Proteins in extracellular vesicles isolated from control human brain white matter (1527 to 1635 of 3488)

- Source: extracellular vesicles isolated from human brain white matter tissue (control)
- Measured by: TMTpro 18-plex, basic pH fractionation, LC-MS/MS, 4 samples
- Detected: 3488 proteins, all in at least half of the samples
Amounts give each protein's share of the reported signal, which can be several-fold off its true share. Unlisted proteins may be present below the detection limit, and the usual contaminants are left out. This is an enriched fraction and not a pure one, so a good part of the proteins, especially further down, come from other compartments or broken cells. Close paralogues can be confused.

{"Rank": 1527, "Gene": "NME3", "Accession": "Q13232", "Protein name": "Nucleoside diphosphate kinase 3", "Share (ppm)": 94}
{"Rank": 1528, "Gene": "PCLO", "Accession": "Q9Y6V0", "Protein name": "Protein piccolo", "Share (ppm)": 94}
{"Rank": 1529, "Gene": "SGTA", "Accession": "A0A7I2V2U2", "Protein name": "Small glutamine-rich tetratricopeptide repeat-containing protein alpha", "Share (ppm)": 94}
{"Rank": 1530, "Gene": "FKBP3", "Accession": "Q00688", "Protein name": "Peptidyl-prolyl cis-trans isomerase FKBP3", "Share (ppm)": 94}
{"Rank": 1531, "Gene": "VPS26A", "Accession": "O75436", "Protein name": "Vacuolar protein sorting-associated protein 26A", "Share (ppm)": 94}
{"Rank": 1532, "Gene": "DYNC1LI1", "Accession": "Q9Y6G9", "Protein name": "Cytoplasmic dynein 1 light intermediate chain 1", "Share (ppm)": 94}
{"Rank": 1533, "Gene": "NPC1", "Accession": "O15118", "Protein name": "NPC intracellular cholesterol transporter 1", "Share (ppm)": 94}
{"Rank": 1534, "Gene": "TRIM21", "Accession": "P19474", "Protein name": "E3 ubiquitin-protein ligase TRIM21", "Share (ppm)": 94}
{"Rank": 1535, "Gene": "PRKACB", "Accession": "B1APG3", "Protein name": "cAMP-dependent protein kinase catalytic subunit beta", "Share (ppm)": 94}
{"Rank": 1536, "Gene": "ELAVL1", "Accession": "Q15717", "Protein name": "ELAV-like protein 1", "Share (ppm)": 94}
{"Rank": 1537, "Gene": "CHGA", "Accession": "P10645", "Protein name": "Chromogranin-A", "Share (ppm)": 94}
{"Rank": 1538, "Gene": "SFXN5", "Accession": "Q8TD22", "Protein name": "Sideroflexin-5", "Share (ppm)": 93}
{"Rank": 1539, "Gene": "DNPEP", "Accession": "E5RIA4", "Protein name": "Aspartyl aminopeptidase", "Share (ppm)": 93}
{"Rank": 1540, "Gene": "PRPSAP1", "Accession": "Q14558", "Protein name": "Phosphoribosyl pyrophosphate synthase-associated protein 1", "Share (ppm)": 93}
{"Rank": 1541, "Gene": "TBCD", "Accession": "J3KR97", "Protein name": "Tubulin-specific chaperone D", "Share (ppm)": 93}
{"Rank": 1542, "Gene": "CTSG", "Accession": "P08311", "Protein name": "Cathepsin G", "Share (ppm)": 93}
{"Rank": 1543, "Gene": "PA2G4", "Accession": "Q9UQ80", "Protein name": "Proliferation-associated protein 2G4", "Share (ppm)": 93}
{"Rank": 1544, "Gene": "SLC4A10", "Accession": "C9J240", "Protein name": "Anion exchange protein", "Share (ppm)": 93}
{"Rank": 1545, "Gene": "EIF4E", "Accession": "D6RBW1", "Protein name": "Eukaryotic translation initiation factor 4E", "Share (ppm)": 93}
{"Rank": 1546, "Gene": "NCSTN", "Accession": "Q92542", "Protein name": "Nicastrin", "Share (ppm)": 93}
{"Rank": 1547, "Gene": "S100A10", "Accession": "P60903", "Protein name": "Protein S100-A10", "Share (ppm)": 93}
{"Rank": 1548, "Gene": "AP3D1", "Accession": "O14617", "Protein name": "AP-3 complex subunit delta-1", "Share (ppm)": 92}
{"Rank": 1549, "Gene": "CHORDC1", "Accession": "Q9UHD1", "Protein name": "Cysteine and histidine-rich domain-containing protein 1", "Share (ppm)": 92}
{"Rank": 1550, "Gene": "PKP4", "Accession": "Q99569", "Protein name": "Plakophilin-4", "Share (ppm)": 92}
{"Rank": 1551, "Gene": "VAMP3", "Accession": "Q15836", "Protein name": "Vesicle-associated membrane protein 3", "Share (ppm)": 92}
{"Rank": 1552, "Gene": "PCBD1", "Accession": "P61457", "Protein name": "Pterin-4-alpha-carbinolamine dehydratase", "Share (ppm)": 92}
{"Rank": 1553, "Gene": "APOH", "Accession": "P02749", "Protein name": "Beta-2-glycoprotein 1", "Share (ppm)": 92}
{"Rank": 1554, "Gene": "PRCP", "Accession": "P42785", "Protein name": "Lysosomal Pro-X carboxypeptidase", "Share (ppm)": 92}
{"Rank": 1555, "Gene": "RBBP9", "Accession": "O75884", "Protein name": "Serine hydrolase RBBP9", "Share (ppm)": 92}
{"Rank": 1556, "Gene": "CNR1", "Accession": "P21554", "Protein name": "Cannabinoid receptor 1", "Share (ppm)": 92}
{"Rank": 1557, "Gene": "PI4KA", "Accession": "P42356", "Protein name": "Phosphatidylinositol 4-kinase alpha", "Share (ppm)": 92}
{"Rank": 1558, "Gene": "GRK2", "Accession": "P25098", "Protein name": "Beta-adrenergic receptor kinase 1", "Share (ppm)": 92}
{"Rank": 1559, "Gene": "IPCEF1", "Accession": "A0A2Q2T6B6", "Protein name": "Interactor protein for cytohesin exchange factors 1", "Share (ppm)": 92}
{"Rank": 1560, "Gene": "CPNE9", "Accession": "Q8IYJ1", "Protein name": "Copine-9", "Share (ppm)": 91}
{"Rank": 1561, "Gene": "TAOK1", "Accession": "Q7L7X3", "Protein name": "Serine/threonine-protein kinase TAO1", "Share (ppm)": 91}
{"Rank": 1562, "Gene": "PPAT", "Accession": "Q06203", "Protein name": "Amidophosphoribosyltransferase", "Share (ppm)": 91}
{"Rank": 1563, "Gene": "SEC31A", "Accession": "D6REX3", "Protein name": "Protein transport protein Sec31A", "Share (ppm)": 91}
{"Rank": 1564, "Gene": "CALB2", "Accession": "P22676", "Protein name": "Calretinin", "Share (ppm)": 91}
{"Rank": 1565, "Gene": "SCN2B", "Accession": "O60939", "Protein name": "Sodium channel regulatory subunit beta-2", "Share (ppm)": 91}
{"Rank": 1566, "Gene": "ITIH2", "Accession": "P19823", "Protein name": "Inter-alpha-trypsin inhibitor heavy chain H2", "Share (ppm)": 91}
{"Rank": 1567, "Gene": "KCNA2", "Accession": "P16389", "Protein name": "Potassium voltage-gated channel subfamily A member 2", "Share (ppm)": 91}
{"Rank": 1568, "Gene": "SNRPA", "Accession": "P09012", "Protein name": "U1 small nuclear ribonucleoprotein A", "Share (ppm)": 91}
{"Rank": 1569, "Gene": "PFDN2", "Accession": "Q9UHV9", "Protein name": "Prefoldin subunit 2", "Share (ppm)": 91}
{"Rank": 1570, "Gene": "FKBP2", "Accession": "P26885", "Protein name": "Peptidyl-prolyl cis-trans isomerase FKBP2", "Share (ppm)": 91}
{"Rank": 1571, "Gene": "MT1L", "Accession": "Q93083", "Protein name": "Metallothionein-1L", "Share (ppm)": 91}
{"Rank": 1572, "Gene": "LYN", "Accession": "P07948", "Protein name": "Tyrosine-protein kinase Lyn", "Share (ppm)": 91}
{"Rank": 1573, "Gene": "PMPCB", "Accession": "O75439", "Protein name": "Mitochondrial-processing peptidase subunit beta", "Share (ppm)": 91}
{"Rank": 1574, "Gene": "COX7A2", "Accession": "P14406", "Protein name": "Cytochrome c oxidase subunit 7A2, mitochondrial", "Share (ppm)": 91}
{"Rank": 1575, "Gene": "NDUFS3", "Accession": "O75489", "Protein name": "NADH dehydrogenase [ubiquinone] iron-sulfur protein 3, mitochondrial", "Share (ppm)": 91}
{"Rank": 1576, "Gene": "HNRNPM", "Accession": "A0A087X0X3", "Protein name": "Heterogeneous nuclear ribonucleoprotein M", "Share (ppm)": 90}
{"Rank": 1577, "Gene": "TSG101", "Accession": "F5H442", "Protein name": "Tumor susceptibility gene 101 protein", "Share (ppm)": 90}
{"Rank": 1578, "Gene": "DCTN4", "Accession": "Q9UJW0", "Protein name": "Dynactin subunit 4", "Share (ppm)": 90}
{"Rank": 1579, "Gene": "GC", "Accession": "D6RF35", "Protein name": "Gc-globulin", "Share (ppm)": 90}
{"Rank": 1580, "Gene": "SRM", "Accession": "P19623", "Protein name": "Spermidine synthase", "Share (ppm)": 90}
{"Rank": 1581, "Gene": "PCDH1", "Accession": "Q08174", "Protein name": "Protocadherin-1", "Share (ppm)": 90}
{"Rank": 1582, "Gene": "ABCE1", "Accession": "P61221", "Protein name": "ATP-binding cassette sub-family E member 1", "Share (ppm)": 90}
{"Rank": 1583, "Gene": "SRSF3", "Accession": "A0A087X2D0", "Protein name": "Serine/arginine-rich-splicing factor 3", "Share (ppm)": 90}
{"Rank": 1584, "Gene": "AHCYL2", "Accession": "Q96HN2", "Protein name": "Adenosylhomocysteinase 3", "Share (ppm)": 90}
{"Rank": 1585, "Gene": "MAGI2", "Accession": "A0A0D9SGI1", "Protein name": "Membrane-associated guanylate kinase, WW and PDZ domain-containing protein 2", "Share (ppm)": 90}
{"Rank": 1586, "Gene": "RAB2B", "Accession": "Q8WUD1", "Protein name": "Ras-related protein Rab-2B", "Share (ppm)": 90}
{"Rank": 1587, "Gene": "GDAP1", "Accession": "A0A6Q8PEX8", "Protein name": "Ganglioside-induced differentiation-associated protein 1", "Share (ppm)": 90}
{"Rank": 1588, "Gene": "CD14", "Accession": "P08571", "Protein name": "Monocyte differentiation antigen CD14", "Share (ppm)": 89}
{"Rank": 1589, "Gene": "SOGA3", "Accession": "E9PJP2", "Protein name": "Protein SOGA3", "Share (ppm)": 89}
{"Rank": 1590, "Gene": "PTPN23", "Accession": "Q9H3S7", "Protein name": "Tyrosine-protein phosphatase non-receptor type 23", "Share (ppm)": 89}
{"Rank": 1591, "Gene": "MYADM", "Accession": "C9JJV6", "Protein name": "Myeloid-associated differentiation marker", "Share (ppm)": 89}
{"Rank": 1592, "Gene": "EDF1", "Accession": "O60869", "Protein name": "Endothelial differentiation-related factor 1", "Share (ppm)": 89}
{"Rank": 1593, "Gene": "PUDP", "Accession": "Q08623", "Protein name": "Pseudouridine-5'-phosphatase", "Share (ppm)": 89}
{"Rank": 1594, "Gene": "CASKIN1", "Accession": "Q8WXD9", "Protein name": "Caskin-1", "Share (ppm)": 89}
{"Rank": 1595, "Gene": "PPP1CA", "Accession": "P62136", "Protein name": "Serine/threonine-protein phosphatase PP1-alpha catalytic subunit", "Share (ppm)": 89}
{"Rank": 1596, "Gene": "ECI1", "Accession": "P42126", "Protein name": "Enoyl-CoA delta isomerase 1, mitochondrial", "Share (ppm)": 89}
{"Rank": 1597, "Gene": "L3HYPDH", "Accession": "Q96EM0", "Protein name": "Trans-3-hydroxy-L-proline dehydratase", "Share (ppm)": 89}
{"Rank": 1598, "Gene": "ITSN1", "Accession": "Q15811", "Protein name": "Intersectin-1", "Share (ppm)": 89}
{"Rank": 1599, "Gene": "BTBD17", "Accession": "A6NE02", "Protein name": "BTB/POZ domain-containing protein 17", "Share (ppm)": 89}
{"Rank": 1600, "Gene": "ITGB5", "Accession": "P18084", "Protein name": "Integrin beta-5", "Share (ppm)": 89}
{"Rank": 1601, "Gene": "LCMT1", "Accession": "Q9UIC8", "Protein name": "Leucine carboxyl methyltransferase 1", "Share (ppm)": 88}
{"Rank": 1602, "Gene": "RTN3", "Accession": "O95197", "Protein name": "Reticulon-3", "Share (ppm)": 88}
{"Rank": 1603, "Gene": "TJP1", "Accession": "G3V1L9", "Protein name": "Tight junction protein ZO-1", "Share (ppm)": 88}
{"Rank": 1604, "Gene": "ATCAY", "Accession": "Q86WG3", "Protein name": "Caytaxin", "Share (ppm)": 88}
{"Rank": 1605, "Gene": "PRMT1", "Accession": "E9PKG1", "Protein name": "Protein arginine N-methyltransferase 1", "Share (ppm)": 88}
{"Rank": 1606, "Gene": "IGHA2", "Accession": "P01877", "Protein name": "Immunoglobulin heavy constant alpha 2", "Share (ppm)": 88}
{"Rank": 1607, "Gene": "RPN1", "Accession": "P04843", "Protein name": "Dolichyl-diphosphooligosaccharide--protein glycosyltransferase subunit 1", "Share (ppm)": 88}
{"Rank": 1608, "Gene": "TIPRL", "Accession": "O75663", "Protein name": "TIP41-like protein", "Share (ppm)": 88}
{"Rank": 1609, "Gene": "TWF2", "Accession": "A0A7I2V2U8", "Protein name": "Twinfilin-2", "Share (ppm)": 88}
{"Rank": 1610, "Gene": "RPL18A", "Accession": "M0R3D6", "Protein name": "60S ribosomal protein L18a", "Share (ppm)": 88}
{"Rank": 1611, "Gene": "MMUT", "Accession": "P22033", "Protein name": "Methylmalonyl-CoA mutase, mitochondrial", "Share (ppm)": 88}
{"Rank": 1612, "Gene": "PRPF19", "Accession": "Q9UMS4", "Protein name": "Pre-mRNA-processing factor 19", "Share (ppm)": 87}
{"Rank": 1613, "Gene": "FECH", "Accession": "P22830", "Protein name": "Ferrochelatase, mitochondrial", "Share (ppm)": 87}
{"Rank": 1614, "Gene": "CRK", "Accession": "P46108", "Protein name": "Adapter molecule crk", "Share (ppm)": 87}
{"Rank": 1615, "Gene": "SARS2", "Accession": "M0QWZ7", "Protein name": "Seryl-tRNA synthetase", "Share (ppm)": 87}
{"Rank": 1616, "Gene": "EML2", "Accession": "O95834", "Protein name": "Echinoderm microtubule-associated protein-like 2", "Share (ppm)": 87}
{"Rank": 1617, "Gene": "GMDS", "Accession": "O60547", "Protein name": "GDP-mannose 4,6 dehydratase", "Share (ppm)": 87}
{"Rank": 1618, "Gene": "PLPP3", "Accession": "O14495", "Protein name": "Phospholipid phosphatase 3", "Share (ppm)": 87}
{"Rank": 1619, "Gene": "OAT", "Accession": "P04181", "Protein name": "Ornithine aminotransferase, mitochondrial", "Share (ppm)": 86}
{"Rank": 1620, "Gene": "HTT", "Accession": "P42858", "Protein name": "Huntingtin", "Share (ppm)": 86}
{"Rank": 1621, "Gene": "PALS2", "Accession": "Q9NZW5", "Protein name": "Protein PALS2", "Share (ppm)": 86}
{"Rank": 1622, "Gene": "SEPTIN6", "Accession": "Q14141", "Protein name": "Septin-6", "Share (ppm)": 86}
{"Rank": 1623, "Gene": "SNTA1", "Accession": "Q13424", "Protein name": "Alpha-1-syntrophin", "Share (ppm)": 86}
{"Rank": 1624, "Gene": "ARHGAP1", "Accession": "Q07960", "Protein name": "Rho GTPase-activating protein 1", "Share (ppm)": 86}
{"Rank": 1625, "Gene": "FIS1", "Accession": "Q9Y3D6", "Protein name": "Mitochondrial fission 1 protein", "Share (ppm)": 86}
{"Rank": 1626, "Gene": "UBE2D2", "Accession": "P62837", "Protein name": "Ubiquitin-conjugating enzyme E2 D2", "Share (ppm)": 85}
{"Rank": 1627, "Gene": "CRKL", "Accession": "P46109", "Protein name": "Crk-like protein", "Share (ppm)": 85}
{"Rank": 1628, "Gene": "KIF1A", "Accession": "A0A3B3ITE5", "Protein name": "Kinesin-like protein KIF1A", "Share (ppm)": 85}
{"Rank": 1629, "Gene": "PGAM2", "Accession": "P15259", "Protein name": "Phosphoglycerate mutase 2", "Share (ppm)": 85}
{"Rank": 1630, "Gene": "GMPPA", "Accession": "Q96IJ6", "Protein name": "Mannose-1-phosphate guanylyltransferase regulatory subunit alpha", "Share (ppm)": 85}
{"Rank": 1631, "Gene": "MT-CO2", "Accession": "P00403", "Protein name": "Cytochrome c oxidase subunit 2", "Share (ppm)": 84}
{"Rank": 1632, "Gene": "PRKCG", "Accession": "P05129", "Protein name": "Protein kinase C gamma type", "Share (ppm)": 84}
{"Rank": 1633, "Gene": "RPL12", "Accession": "P30050", "Protein name": "Large ribosomal subunit protein uL11", "Share (ppm)": 84}
{"Rank": 1634, "Gene": "FHIT", "Accession": "P49789", "Protein name": "Bis(5'-adenosyl)-triphosphatase", "Share (ppm)": 84}
{"Rank": 1635, "Gene": "UQCRQ", "Accession": "O14949", "Protein name": "Cytochrome b-c1 complex subunit 8", "Share (ppm)": 84}